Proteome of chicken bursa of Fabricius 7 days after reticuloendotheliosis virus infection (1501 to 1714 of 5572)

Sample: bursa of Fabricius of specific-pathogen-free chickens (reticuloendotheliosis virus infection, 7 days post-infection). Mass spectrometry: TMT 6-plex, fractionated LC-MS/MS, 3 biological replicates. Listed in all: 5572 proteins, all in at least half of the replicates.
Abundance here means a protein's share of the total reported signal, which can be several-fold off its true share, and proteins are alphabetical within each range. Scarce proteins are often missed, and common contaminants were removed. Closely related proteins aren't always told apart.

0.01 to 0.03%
* A0A3Q2TXN1 (Zona pellucida sperm-binding protein 3 receptor(predicted))
* A0A3Q2U1U6 (RRM domain-containing protein)
* A0A3Q2U474 (Ig-like domain-containing protein)
* A0A3Q2UES1 (FERM_M domain-containing protein)
* A0A3Q3APC4 (E3 ubiquitin-protein ligase UBR4 isoform A(predicted))
* AAAS (Aladin WD repeat nucleoporin)
* ABCC1 (Multidrug resistance-associated protein 1)
* ACOT7 (Acyl-CoA thioesterase 7)
* ACOT9 (Acyl-CoA thioesterase 9(predicted))
* ACOX1 (Acyl-coenzyme A oxidase)
* ACP1 (Low molecular weight phosphotyrosine protein phosphatase)
* ADRM1 (Proteasomal ubiquitin receptor ADRM1)
* AEBP1 (AE binding protein 1)
* AGL (Amylo-alpha-1, 6-glucosidase, 4-alpha-glucanotransferase)
* AK1 (Adenylate kinase isoenzyme 1)
* AKAP8L (A-kinase anchoring protein 8 like(predicted))
* ANP32E (Acidic leucine-rich nuclear phosphoprotein 32 family member E)
* APOOL (MICOS complex subunit MIC27)
* ARF1 (ADP-ribosylation factor 1 (Fragment)(predicted))
* ARHGAP1 (Rho GTPase activating protein 1)
* ARL1 (ADP ribosylation factor like GTPase 1(predicted))
* BAG3 (BCL2 associated athanogene 3)
* BMS1 (Bms1-type G domain-containing protein)
* BRD3 (Bromodomain containing 3)
* BTF3 (Transcription factor BTF3)
* CASP8 (Caspase 8(predicted))
* CAV1 (Caveolin-1)
* CBX3 (Chromobox protein (CHCB2))
* CBX5 (Chromobox 5)
* CCDC25 (Coiled-coil domain containing 25)
* CCDC6 (Coiled-coil domain-containing protein 6 (Fragment)(predicted))
* CCNT1 (Cyclin T1)
* CD44 (Link domain-containing protein)
* CDC27 (Cell division cycle 27(predicted))
* CDC42 (Cell division control protein 42 homolog)
* CEP170P1 (FHA domain-containing protein)
* CHD9 (Chromodomain helicase DNA binding protein 9)
* CLTA (Clathrin light chain)
* CNOT10 (CCR4-NOT transcription complex subunit 10)
* COL3A1 (Collagen alpha-1(III) chain)
* COL4A2 (Collagen IV NC1 domain-containing protein)
* COPS5 (MPN domain-containing protein)
* cpsmb7 (Proteasome subunit beta)
* CSTB (Cystatin domain-containing protein)
* CTSA (Carboxypeptidase)
* CTSS (Cathepsin S(predicted))
* DAZAP1 (DAZ associated protein 1(predicted))
* DBI (Acyl-CoA-binding protein)
* DCAF1 (DDB1 and CUL4 associated factor 1)
* DCTN4 (Dynactin subunit 4)
* DIP2B (Disco interacting protein 2 homolog B)
* DMAP1 (DNA methyltransferase 1 associated protein 1)
* DNAJC9 (J domain-containing protein)
* DNM1L (Dynamin 1 like(predicted))
* DOCK7 (Dedicator of cytokinesis 7)
* DPP9 (Dipeptidyl peptidase 9)
* EBNA1BP2 (EBNA1 binding protein 2)
* EGFR (Epidermal growth factor receptor)
* EHD4 (EH domain containing 4)
* EHMT1 (Euchromatic histone lysine methyltransferase 1(predicted))
* EIF2AK2 (Double-stranded RNA-activated protein kinase(predicted))
* EIF2S1 (Eukaryotic translation initiation factor 2 subunit 1)
* EIF3K (Eukaryotic translation initiation factor 3 subunit K)
* ENTPD1 (Ectonucleoside triphosphate diphosphohydrolase 1(predicted))
* ERBIN (Erbb2 interacting protein)
* F1P0P3 (Stomatin like 2)
* FABP5 (FABP domain-containing protein)
* FAM21C (CAP-ZIP_m domain-containing protein)
* FBN2 (Fibrillin 2)
* FGD3 (FYVE, RhoGEF and PH domain containing 3)
* FKBP10 (Peptidylprolyl isomerase)
* FLOT2 (Flotillin)
* G3BP2 (G3BP stress granule assembly factor 2)
* GABPA (Transcription factor GA binding protein, alpha subunit(predicted))
* GATD3AL2 (ES1 protein-like protein, mitochondrial (Fragment)(predicted))
* GBF1 (Golgi brefeldin A resistant guanine nucleotide exchange factor 1)
* GCSH (Glycine cleavage system H protein, mitochondrial)
* GLA (Alpha-galactosidase)
* GOLM2 (Protein GOLM2)
* GTF2B (General transcription factor IIB)
* H6PD (Hexose-6-phosphate dehydrogenase/glucose 1-dehydrogenase)
* HAGH (Hydroxyacylglutathione hydrolase, mitochondrial)
* HBB (Hemoglobin subunit beta)
* HECTD4 (HECT domain E3 ubiquitin protein ligase 4)
* HM13 (Histocompatibility minor 13)
* HMGN2 (Non-histone chromosomal protein HMG-17)
* ITGA3 (Integrin_alpha2 domain-containing protein)
* ITGB3 (Integrin beta)
* JMJD6 (Bifunctional arginine demethylase and lysyl-hydroxylase JMJD6)
* KCTD12 (BTB domain-containing protein)
* KDM3A (Lysine-specific demethylase 3A)
* KHDRBS1 (KH domain-containing, RNA-binding, signal transduction-associated protein 1)
* KIF13B (Kinesin family member 13B)
* LAMB3 (Laminin subunit beta 3)
* LMO7 (LIM domain 7)
* LOC100859468 (SLAIN motif-containing protein-like(predicted))
* LOC107050990 (Plectin(predicted))
* LRPAP1 (Receptor-associated protein(predicted))
* LYPLA2 (Abhydrolase_2 domain-containing protein)
* MAP3K7 (Mitogen-activated protein kinase kinase kinase 7)
* MAPT (Microtubule-associated protein)
* MAT2A (S-adenosylmethionine synthase(predicted))
* MAT2B (Methionine adenosyltransferase 2 subunit beta)
* MOGS (Mannosyl-oligosaccharide glucosidase)
* MPHOSPH10 (U3 small nucleolar ribonucleoprotein protein MPP10)
* MPST (Sulfurtransferase(predicted))
* MRPS31 (Mitochondrial ribosomal protein S31)
* MYO5A (Unconventional myosin-Va)
* NAE1 (NEDD8-activating enzyme E1 regulatory subunit)
* NAPG (NSF attachment protein gamma)
* NCAPD3 (Condensin-2 complex subunit D3)
* NELFCD (Negative elongation factor complex member C/D(predicted))
* NFYC (Nuclear transcription factor Y subunit gamma)
* NHERF1 (Na(+)/H(+) exchange regulatory cofactor NHE-RF1)
* NOP14 (NOP14 nucleolar protein)
* NPC2 (ML domain-containing protein)
* NPTN (Neuroplastin(predicted))
* NUBP1 (Cytosolic Fe-S cluster assembly factor NUBP1)
* NUGGC (Nuclear GTPase SLIP-GC (Fragment)(predicted))
* NUP37 (WD_REPEATS_REGION domain-containing protein)
* NUTF2 (NTF2 domain-containing protein)
* OSBPL9 (Oxysterol-binding protein)
* PBK (Protein kinase domain-containing protein)
* PCCB (Propionyl-CoA carboxylase subunit beta)
* PFN2 (Profilin)
* PIP5K1A (PIPK domain-containing protein)
* PITRM1 (Pitrilysin metallopeptidase 1)
* PLA2G4A (Cytosolic phospholipase A2)
* POLR2C (RPOLD domain-containing protein)
* PPFIA1 (PTPRF interacting protein alpha 1)
* PPIG (Peptidylprolyl isomerase G)
* PPIL2 (Peptidylprolyl isomerase like 2(predicted))
* PPM1B (PPM-type phosphatase domain-containing protein)
* PPP3CA (Serine/threonine-protein phosphatase)
* PPP6R3 (Serine/threonine-protein phosphatase 6 regulatory subunit 3)
* PRKAR2A (Protein kinase cAMP-dependent type II regulatory subunit alpha)
* PSMA2 (Proteasome subunit alpha type)
* PSMG2 (Proteasome assembly chaperone 2)
* PTGDS (Lipocln_cytosolic_FA-bd_dom domain-containing protein)
* PTGR2 (PKS_ER domain-containing protein)
* PTPN12 (Protein tyrosine phosphatase non-receptor type 12)
* PTPRA (Receptor-type tyrosine-protein phosphatase alpha)
* PUM3 (PUM-HD domain-containing protein)
* PWP2 (Periodic tryptophan protein 2(predicted))
* RALBP1 (Rho-GAP domain-containing protein)
* RAPGEF6 (Rap guanine nucleotide exchange factor (GEF) 6(predicted))
* RBM15 (RNA binding motif protein 15)
* RFC4 (AAA domain-containing protein)
* RHOG (Ras homolog family member G)
* RIOX1 (Ribosomal oxygenase 1)
* RNGTT (mRNA-capping enzyme)
* RPL22 (Large ribosomal subunit protein eL22)
* RPL31 (60S ribosomal protein L31(predicted))
* RPS17 (Small ribosomal subunit protein eS17)
* RPS23 (Ribosomal protein S23)
* RRS1 (Ribosome biogenesis regulatory protein)
* RUFY3 (RUN and FYVE domain containing 3)
* SAP30BP (SAP30 binding protein)
* SARS (AA_TRNA_LIGASE_II domain-containing protein)
* SCAF4 (SR-related CTD associated factor 4(predicted))
* SCLY (Aminotran_5 domain-containing protein)
* SEC13 (WD_REPEATS_REGION domain-containing protein)
* SEC22B (Vesicle-trafficking protein SEC22b)
* SEC31B (SEC31 homolog B, COPII coat complex component)
* SEC61A1 (SEC61 translocon alpha 1 subunit)
* SEPT2 (Septin 2)
* SHC1 (SHC-transforming protein 1(predicted))
* SKIV2L (Ski2 like RNA helicase)
* SNRPD2 (Small nuclear ribonucleoprotein Sm D2)
* SNX9 (Sorting nexin)
* SPAST (Spastin)
* SRBD1 (S1 RNA binding domain 1)
* SRGAP3 (SLIT-ROBO Rho GTPase activating protein 3(predicted))
* SRRM1 (Serine/arginine repetitive matrix protein 1)
* SRSF10 (RRM domain-containing protein)
* SRSF5A (Serine/arginine-rich splicing factor 4 (Fragment)(predicted))
* SSBP1 (Single stranded DNA binding protein 1(predicted))
* STAT5A (Signal transducer and activator of transcription)
* STAT6 (SH2 domain-containing protein)
* SUCLG1 (Succinate--CoA ligase)
* SURF6 (SURF6 domain-containing protein)
* SUV39H1 (WASP actin nucleation promoting factor)
* SYNE1 (Spectrin repeat containing nuclear envelope protein 1(predicted))
* TARS (AA_TRNA_LIGASE_II domain-containing protein)
* TBL2 (Transducin beta like 2)
* TFAM (Mitochondrial transcription factor A(predicted))
* TLN2 (Talin 2)
* TMEM87B (Transmembrane protein 87A)
* TNPO1 (Transportin 1)
* TPM1 (Tropomyosin alpha-1 chain)
* TRMT6 (tRNA (adenine(58)-N(1))-methyltransferase non-catalytic subunit TRM6)
* TSG101 (Tumor susceptibility 101 protein(predicted))
* TTR (Transthyretin)
* UBE2G1 (UBIQUITIN_CONJUGAT_2 domain-containing protein)
* UHRF2 (Ubiquitin like with PHD and ring finger domains 2(predicted))
* UPF3B (Smg4_UPF3 domain-containing protein)
* VAV2 (Vav guanine nucleotide exchange factor 2(predicted))
* VDAC3 (Voltage dependent anion channel 3(predicted))
* WASF2 (Wiskott-Aldrich syndrome protein family member)
* WBP4 (WW domain-binding protein 4)
* WDR26 (WD repeat domain 26)
* WDR5B (WD_REPEATS_REGION domain-containing protein)
* WDR82 (WD repeat-containing protein 82)
* WIPF1 (WH2 domain-containing protein)
* XPO5 (Importin N-terminal domain-containing protein)
* YBX1 (Y-box-binding protein 1)
* YTHDC1 (YTH domain-containing protein)
* YTHDF3 (YTH domain-containing protein)
* YWHAH (14_3_3 domain-containing protein)
* ZC3H18 (Zinc finger CCCH-type containing 18)
* ZC3H7A (Zinc finger CCCH-type containing 7A)
* ZCCHC11 (Terminal uridylyl transferase 4)
* ZNF207 (Zinc finger protein 207)
* ZPR1 (ZPR1 zinc finger)